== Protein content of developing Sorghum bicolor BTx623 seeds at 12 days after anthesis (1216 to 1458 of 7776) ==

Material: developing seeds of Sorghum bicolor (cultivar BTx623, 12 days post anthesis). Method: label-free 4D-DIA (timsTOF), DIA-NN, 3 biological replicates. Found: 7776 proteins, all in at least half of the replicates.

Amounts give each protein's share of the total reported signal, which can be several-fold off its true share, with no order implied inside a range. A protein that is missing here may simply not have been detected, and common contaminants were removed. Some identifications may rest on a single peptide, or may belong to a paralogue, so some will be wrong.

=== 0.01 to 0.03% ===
Gene	Accession	Name
EFTS	A0A1B6Q4A5	Elongation factor Ts, mitochondrial
LSM5	C5YXH0	U6 snRNA-associated Sm-like protein LSm5
PFK	A0A1Z5R3J0	ATP-dependent 6-phosphofructokinase
Sb0010s021250	C6JRL5	Protein transport protein SEC23
Sb0111s002010	C6JS77	GTP-binding protein SAR1A
Sb01g039230	C5WPC2	Arginine biosynthesis bifunctional protein ArgJ, chloroplastic
Sb06g005640	C5YDQ9	CASP-like protein 2A1
SORBI_3001G004100	C5WRW3	Anaphase-promoting complex subunit 4 WD40 domain-containing protein
SORBI_3001G010600	C5WSV0	U2A'/phosphoprotein 32 family A C-terminal domain-containing protein
SORBI_3001G011200	C5WSV6	Nascent polypeptide-associated complex subunit beta
SORBI_3001G022600	A0A1B6QGY8	Uncharacterized protein
SORBI_3001G025500	A0A1B6QGZ8	Calreticulin
SORBI_3001G032800	A0A1B6QH46	TOG domain-containing protein
SORBI_3001G033100	A0A1B6QH49	NAD(P)-binding domain-containing protein
SORBI_3001G035200	A0A1B6QH59	NEDD8-activating enzyme E1 regulatory subunit
SORBI_3001G036300	C5WV27	Leucine aminopeptidase
SORBI_3001G040100	C5WVY7	Methylenetetrahydrofolate reductase
SORBI_3001G047600	A0A1B6QHB4	Acetyltransferase component of pyruvate dehydrogenase complex
SORBI_3001G057300	C5WX74	Large ribosomal subunit protein uL4 C-terminal domain-containing protein
SORBI_3001G067300	A0A1Z5S4K9	Histidinol dehydrogenase, chloroplastic
SORBI_3001G089000	A0A1B6QHZ6	Beta-glucosidase
SORBI_3001G101500	C5WLX3	Endoplasmic reticulum oxidoreductin-1
SORBI_3001G111800	C5WMZ1	3,4-dihydroxy-2-butanone kinase
SORBI_3001G138800	C5WPP4	Glycine-rich protein
SORBI_3001G151400	C5WR27	Nicotianamine synthase
SORBI_3001G154900	C5WR61	Serine/threonine-protein phosphatase
SORBI_3001G161700	C5WS54	Vesicle-fusing ATPase
SORBI_3001G203000	C5WWF4	Thylakoid lumenal 17.4 kDa protein, chloroplastic
SORBI_3001G230100	C5WZG9	acetyl-CoA C-acyltransferase
SORBI_3001G286100	C5WQR0	Inositol-tetrakisphosphate 1-kinase
SORBI_3001G289100	A0A1Z5S851	Uncharacterized protein
SORBI_3001G294900	C5WRH2	K Homology domain-containing protein
SORBI_3001G295300	C5WRH6	peptide-methionine (S)-S-oxide reductase
SORBI_3001G301500	C5WSF9	Uncharacterized protein
SORBI_3001G339801	A0A1Z5S8Y9	EF-hand domain-containing protein
SORBI_3001G362900	C5WYS8	Cytochrome P450
SORBI_3001G371100	C5WZS5	Nucleolar protein 56
SORBI_3001G382100	C5X0U5	Photosystem II repair protein PSB27-H1, chloroplastic
SORBI_3001G397400	C5WMI3	4-coumarate--CoA ligase
SORBI_3001G413100	C5WP89	Uncharacterized protein
SORBI_3001G421700	C5WQ05	Oxysterol-binding protein
SORBI_3001G425400	A0A1B6QP66	Fructose-1,6-bisphosphatase, chloroplastic
SORBI_3001G443100	C5WRM3	NADP-dependent oxidoreductase domain-containing protein
SORBI_3001G443200	C5WRM4	Transmembrane 9 superfamily member
SORBI_3001G459800	C5WTM9	UDP-glucose 6-dehydrogenase
SORBI_3001G462200	C5WTQ1	Uncharacterized protein
SORBI_3001G465800	C5WTT2	Mitochondrial outer membrane protein porin 5
SORBI_3001G488200	A0A1B6QQ80	alanine--glyoxylate transaminase
SORBI_3001G491000	A0A1B6QQC2	ribulose-phosphate 3-epimerase
SORBI_3001G501300	C5WXV4	Uncharacterized protein
SORBI_3001G505100	C5WXY9	Tonoplast intrinsic protein
SORBI_3001G505500	C5WXZ4	Uncharacterized protein
SORBI_3001G510400	C5WYX2	Cytochrome P450
SORBI_3001G519000	C5WZX4	NADH dehydrogenase [ubiquinone] 1 beta subcomplex subunit 7
SORBI_3001G530100	A0A1Z5SBR4	Hydroxymethylglutaryl-CoA synthase
SORBI_3002G020700	C5X8N9	Phospholipase A-2-activating protein
SORBI_3002G036000	A0A1B6Q918	(S)-2-hydroxy-acid oxidase
SORBI_3002G051100	A0A1B6Q9A0	ribose-5-phosphate isomerase
SORBI_3002G058100	A0A1B6Q9F3	Thioredoxin domain-containing protein
SORBI_3002G068300	C5XCJ4	Uncharacterized protein
SORBI_3002G071000	A0A1B6Q9P8	RNA helicase
SORBI_3002G089500	C5X207	Knottins-like domain-containing protein
SORBI_3002G122000	C5X521	Uncharacterized protein
SORBI_3002G151000	A0A1B6QBF1	enoyl-[acyl-carrier-protein] reductase (NADH)
SORBI_3002G186900	C5XBD4	phosphopyruvate hydratase
SORBI_3002G197100	A0A1B6QCE6	Ubiquitin receptor RAD23
SORBI_3002G233700	C5X322	Glutamate/malate translocator
SORBI_3002G250550	A0A1W0W5N6	Proton pump-interactor 1
SORBI_3002G252900	A0A1W0W5R8	Uncharacterized protein
SORBI_3002G294400	A0A1B6QE29	protein-serine/threonine phosphatase
SORBI_3002G297000	C5X8E3	MOSC domain-containing protein
SORBI_3002G327000	A0A1B6QEP6	HP domain-containing protein
SORBI_3002G331300	C5XAV0	60S ribosomal protein L38
SORBI_3002G349100	C5XCC3	DUF2470 domain-containing protein
SORBI_3002G355500	A0A1B6QF95	C2 domain-containing protein
SORBI_3002G357100	C5XD25	SUMO-activating enzyme subunit
SORBI_3002G371700	A0A1B6QFH8	Signal recognition particle subunit SRP68
SORBI_3002G382100	C5X2J9	Bifunctional inhibitor/plant lipid transfer protein/seed storage helical domain-containing protein
SORBI_3002G383700	A0A1B6QFS0	4-alpha-glucanotransferase
SORBI_3002G383800	C5X2L8	OBG-type G domain-containing protein
SORBI_3002G401000	C5X414	Uncharacterized protein
SORBI_3002G407000	A0A1W0W7T6	4-alpha-glucanotransferase
SORBI_3002G419100	A0A1B6QGC5	Eukaryotic translation initiation factor 2 subunit beta
SORBI_3003G011100	A0A1B6Q0R1	Reticulon-like protein
SORBI_3003G039700	C5XMM0	Fe2OG dioxygenase domain-containing protein
SORBI_3003G046300	C5XMS9	Ubiquitin carboxyl-terminal hydrolase
SORBI_3003G048600	A0A1B6Q1C4	Glutaredoxin domain-containing protein
SORBI_3003G049200	C5XND6	NADH-cytochrome b5 reductase
SORBI_3003G071600	C5XPZ2	3-oxo-5-alpha-steroid 4-dehydrogenase C-terminal domain-containing protein
SORBI_3003G077900	C5XQ57	Vesicle-fusing ATPase
SORBI_3003G085300	A0A1B6Q242	Bowman-Birk serine protease inhibitors family domain-containing protein
SORBI_3003G100800	A0A1B6Q2F4	Acetyl-CoA C-acetyltransferase
SORBI_3003G104600	C5XF10	NmrA-like domain-containing protein
SORBI_3003G115800	C5XFU1	GTP-binding protein SAR1A
SORBI_3003G119400	C5XGF6	Transcription factor Pur-alpha 1
SORBI_3003G134000	A0A1B6Q2Y5	PROP1-like PPR domain-containing protein
SORBI_3003G135600	C5XHE5	Uncharacterized protein
SORBI_3003G142100	A0A1W0VXA0	Fibronectin type III-like domain-containing protein
SORBI_3003G143800	C5XI53	Carbohydrate-binding-like fold protein
SORBI_3003G195500	C5XNS8	Protein ROOT HAIR DEFECTIVE 3 homolog
SORBI_3003G200600	C5XPF7	CBS domain-containing protein
SORBI_3003G209800	A0A1W0VYB5	Chlorophyll a-b binding protein, chloroplastic
SORBI_3003G219100	A0A1W0VYG2	Uncharacterized protein
SORBI_3003G219800	C5XR12	Uncharacterized protein
SORBI_3003G226300	A0A1B6Q4S6	Neutral ceramidase
SORBI_3003G246400	C5XFW9	Ribosomal protein L7/L12 C-terminal domain-containing protein
SORBI_3003G247900	C5XFY4	Eukaryotic translation initiation factor 3 subunit D
SORBI_3003G258800	C5XGS0	glutamate synthase (NADH)
SORBI_3003G268200	C5XHI9	VIP1 protein
SORBI_3003G276100	C5XIA1	Ras-related protein Rab7
SORBI_3003G276500	C5XIA4	Uncharacterized protein
SORBI_3003G280900	A0A1B6Q5U5	Malic enzyme
SORBI_3003G284000	C5XJ05	non-specific serine/threonine protein kinase
SORBI_3003G286200	C5XJ30	Uncharacterized protein
SORBI_3003G290400	C5XJ76	glucan endo-1,3-beta-D-glucosidase
SORBI_3003G301800	A0A1B6Q660	phosphoenolpyruvate carboxylase
SORBI_3003G319000	C5XLR6	UspA domain-containing protein
SORBI_3003G346500	A0A1W0W093	Transcription factor CBF/NF-Y/archaeal histone domain-containing protein
SORBI_3003G350300	C5XPM8	E2 ubiquitin-conjugating enzyme
SORBI_3003G360700	C5XQF6	Phospholipid/glycerol acyltransferase domain-containing protein
SORBI_3003G374100	C5XRC3	beta-galactosidase
SORBI_3003G382900	C5XEQ3	Signal recognition particle subunit SRP72
SORBI_3003G385900	C5XES7	Lipoxygenase
SORBI_3003G387100	C5XET6	Membrane-associated 30 kDa protein, chloroplastic
SORBI_3003G399000	C5XG56	Uncharacterized protein
SORBI_3003G411000	A0A1B6Q7Z2	GST C-terminal domain-containing protein
SORBI_3003G431700	C5XIJ3	Ferredoxin--NADP reductase, chloroplastic
SORBI_3003G434600	C5XIL7	FAD dependent oxidoreductase domain-containing protein
SORBI_3003G442300	C5XJC7	NAD-dependent epimerase/dehydratase domain-containing protein
SORBI_3004G002350	A0A1Z5RK87	Small nuclear ribonucleoprotein Sm D3
SORBI_3004G013100	C5XSC1	Uncharacterized protein
SORBI_3004G054500	A0A1Z5RLI1	Porphobilinogen deaminase, chloroplastic
SORBI_3004G060100	C5XW73	V-type proton ATPase catalytic subunit A
SORBI_3004G081800	C5XXJ0	DNA damage-inducible protein 1
SORBI_3004G085200	C5XXW6	DNA/RNA-binding protein Alba-like domain-containing protein
SORBI_3004G087500	A0A194YNF4	ADP,ATP carrier protein
SORBI_3004G129600	C5Y071	Glabrous enhancer-binding protein-like DBD domain-containing protein
SORBI_3004G133700	A0A1Z5RN99	Apoptosis inhibitor 5
SORBI_3004G151800	A0A194YPU6	Sucrose-phosphatase
SORBI_3004G170400	C5XU35	Cytochrome b-c1 complex subunit 6
SORBI_3004G171500	C5XU50	BHLH domain-containing protein
SORBI_3004G201100	A0A194YQR9	flavonoid 3'-monooxygenase
SORBI_3004G203900	C5XX43	B-keto acyl reductase
SORBI_3004G204800	A0A1Z5RNH6	26S proteasome regulatory subunit RPN7
SORBI_3004G207400	C5XX72	4-hydroxy-3-methylbut-2-en-1-yl diphosphate synthase (ferredoxin), chloroplastic
SORBI_3004G226500	C5XY85	Enoyl reductase (ER) domain-containing protein
SORBI_3004G260000	A0A194YRM0	Non-haem dioxygenase N-terminal domain-containing protein
SORBI_3004G262300	C5XZX5	Thioredoxin reductase
SORBI_3004G262700	A0A194YRS5	PDZ domain-containing protein
SORBI_3004G309200	C5XSV0	Alpha-amylase
SORBI_3004G313100	C5XTH3	1-aminocyclopropane-1-carboxylate oxidase 1
SORBI_3004G314500	A0A194YSH7	D-cysteine desulfhydrase
SORBI_3004G321200	A0A194YSR9	isoleucine--tRNA ligase
SORBI_3004G322200	C5XU89	Ribosomal protein L35A
SORBI_3004G327500	A0A1Z5RQJ7	Nudix hydrolase domain-containing protein
SORBI_3004G333600	C5XV25	Heparanase-like protein 3
SORBI_3004G336600	C5XV51	DNA sliding clamp PCNA
SORBI_3004G340100	C5XV79	PB1 domain-containing protein
SORBI_3004G341200	A0A194YU12	Glutathione reductase
SORBI_3004G353000	C5XWM3	ABC transporter domain-containing protein
SORBI_3004G358900	C5XWT6	SEC1 family transport protein SLY1
SORBI_3005G056400	C5Y5Q8	Fructose-bisphosphate aldolase
SORBI_3005G064800	A0A1B6PQI9	Aldehyde dehydrogenase
SORBI_3005G074500	C5Y736	VHS domain-containing protein
SORBI_3005G100800	A0A1B6PRF6	Methylthioribose-1-phosphate isomerase
SORBI_3005G105500	C5Y200	ER membrane protein complex subunit 10
SORBI_3005G197100	C5Y6Y9	1-acylglycerol-3-phosphate O-acyltransferase
SORBI_3005G221200	A0A1Z5RKE8	Knottin scorpion toxin-like domain-containing protein
SORBI_3006G004500	C5YBK6	Arginase 1, mitochondrial
SORBI_3006G011200	C5YBS3	Pyruvate dehydrogenase E1 component subunit alpha
SORBI_3006G016900	C5YC80	Cysteine synthase
SORBI_3006G041100	A0A1Z5RC48	NTF2 domain-containing protein
SORBI_3006G044600	A0A1Z5RC59	Eukaryotic translation initiation factor 3 subunit H
SORBI_3006G070298	A0A125QUG5	Cell wall invertase
SORBI_3006G082500	C5Y8N1	GrpE protein homolog
SORBI_3006G084400	C5Y8Q1	L-ascorbate peroxidase
SORBI_3006G091000	A0A1B6PL43	Protein phosphatase methylesterase 1
SORBI_3006G095200	A0A1Z5RD73	Signal peptidase complex subunit 2
SORBI_3006G096400	A0A1B6PL66	NADP-dependent oxidoreductase domain-containing protein
SORBI_3006G104300	A0A1B6PLA9	Glutathione hydrolase
SORBI_3006G167400	C5YDE1	Ubiquitin carboxyl-terminal hydrolase
SORBI_3006G204000	A0A1B6PMT8	Plant heme peroxidase family profile domain-containing protein
SORBI_3006G208500	A0A1B6PN20	26S proteasome non-ATPase regulatory subunit 1 homolog
SORBI_3006G212400	C5YFP6	Rhamnogalacturonase A/B/Epimerase-like pectate lyase domain-containing protein
SORBI_3006G219300	C5YG52	ABC-type xenobiotic transporter
SORBI_3006G220700	A0A1Z5RF49	Signal recognition particle 14 kDa protein
SORBI_3006G231700	C5YGR1	Sm domain-containing protein
SORBI_3006G237200	C5Y8Z9	V-type proton ATPase subunit D
SORBI_3006G259401	A0A1Z5RGA0	Phospholipase/carboxylesterase/thioesterase domain-containing protein
SORBI_3006G259700	A0A1B6PNZ3	S-methyl-5-thioribose kinase
SORBI_3006G261700	C5YA50	DJ-1/PfpI domain-containing protein
SORBI_3006G271500	C5YAM6	Phosphomannomutase
SORBI_3006G280000	C5YB46	Transportin-1
SORBI_3007G023700	C5YMI0	MI domain-containing protein
SORBI_3007G039700	C5YGT0	Uncharacterized protein
SORBI_3007G056200	A0A1B6PFY7	Uncharacterized protein
SORBI_3007G076300	C5YIK8	PCI domain-containing protein
SORBI_3007G079300	C5YIY1	26S proteasome non-ATPase regulatory subunit 1 homolog
SORBI_3007G086600	C5YJF0	indole-3-glycerol-phosphate synthase
SORBI_3007G112600	A0A1B6PH89	GrpE protein homolog
SORBI_3007G119900	C5YKN8	Signal recognition particle receptor subunit beta
SORBI_3007G134400	A0A1B6PHM8	RCC1-like domain-containing protein
SORBI_3007G136900	A0A1B6PHP7	Chlorophyll a-b binding protein, chloroplastic
SORBI_3007G151100	C5YM52	NADH:flavin oxidoreductase/NADH oxidase N-terminal domain-containing protein
SORBI_3007G171800	C5YN98	RRM domain-containing protein
SORBI_3007G189000	C5YHM5	ubiquitinyl hydrolase 1
SORBI_3007G194300	C5YI27	Sulfite oxidase
SORBI_3007G198000	C5YI64	DOMON domain-containing protein
SORBI_3007G225700	C5YJQ4	Phospho-2-dehydro-3-deoxyheptonate aldolase
SORBI_3008G030900	C5YRL2	Non-specific lipid-transfer protein
SORBI_3008G031400	C5YRL8	Subtilisin-like protease
SORBI_3008G051300	A0A1B6PBC1	4-coumarate--CoA ligase
SORBI_3008G052200	C5YSN7	Beta-galactosidase
SORBI_3008G070100	A0A1B6PC76	DUF7866 domain-containing protein
SORBI_3008G085700	C5YU26	Exocyst complex component Sec10
SORBI_3008G097000	C5YNP6	NADP-dependent oxidoreductase domain-containing protein
SORBI_3008G103300	C5YNX3	Uncharacterized protein
SORBI_3008G109700	A0A1B6PD04	Fe2OG dioxygenase domain-containing protein
SORBI_3008G116400	C5YPB9	Acyl carrier protein
SORBI_3008G161700	A0A1Z5R741	homocysteine S-methyltransferase
SORBI_3008G179500	C5YSH7	HMA domain-containing protein
SORBI_3009G010900	C5YYG4	NAD(P)-binding domain-containing protein
SORBI_3009G044800	C5Z041	Cullin-1
SORBI_3009G074700	C5YUL1	J domain-containing protein
SORBI_3009G098100	C5YW53	RuBisCO large subunit-binding protein subunit alpha, chloroplastic
SORBI_3009G122100	C5YXD8	Mitochondrial fission 1 protein
SORBI_3009G168000	A0A1Z5R2Z7	SelT-like protein
SORBI_3009G191400	A0A1B6P999	NADH dehydrogenase [ubiquinone] flavoprotein 2, mitochondrial
SORBI_3009G233700	A0A1B6P9Z7	Urease accessory protein G
SORBI_3009G250500	A0A1B6PAA0	Uncharacterized protein
SORBI_3009G252800	C5YWX8	Uncharacterized protein
SORBI_3010G008800	C5Z2Q5	Dolichyl-diphosphooligosaccharide--protein glycosyltransferase subunit DAD1
SORBI_3010G043200	C5Z4D1	Mitogen-activated protein kinase
SORBI_3010G052200	C5Z4W3	Caffeoyl-CoA O-methyltransferase
SORBI_3010G054800	C5Z4Z5	Hydrophobic seed protein domain-containing protein
SORBI_3010G073800	C5Z601	DUF985 domain-containing protein
SORBI_3010G094800	C5Z7E6	Glycine-rich protein
SORBI_3010G132600	A0A1W0VST0	Selenoprotein O
SORBI_3010G133400	C5Z1R2	Damage-control phosphatase ARMT1-like metal-binding domain-containing protein
SORBI_3010G155600	C5Z3P7	DJ-1/PfpI domain-containing protein
SORBI_3010G181600	C5Z5K3	Serine-threonine kinase receptor-associated protein
SORBI_3010G216000	A0A194YKQ6	HP domain-containing protein
SORBI_3010G255100	A0A194YLD5	Delta-aminolevulinic acid dehydratase